## Ig-like domain-containing protein (F7GMK5) in Macaca mulatta

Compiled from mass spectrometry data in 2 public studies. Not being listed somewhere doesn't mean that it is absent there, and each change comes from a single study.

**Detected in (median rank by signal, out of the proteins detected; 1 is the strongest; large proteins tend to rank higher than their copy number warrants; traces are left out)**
- seminal plasma — no. 880 of 1600 (1 study)

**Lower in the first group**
- gestation day 110 vs day 85 — albumin-depleted amniotic fluid from pregnant rhesus macaques — 1.9-fold (n=7)
- gestation day 135 vs day 85 — albumin-depleted amniotic fluid from pregnant rhesus macaques — 1.7-fold (n=7)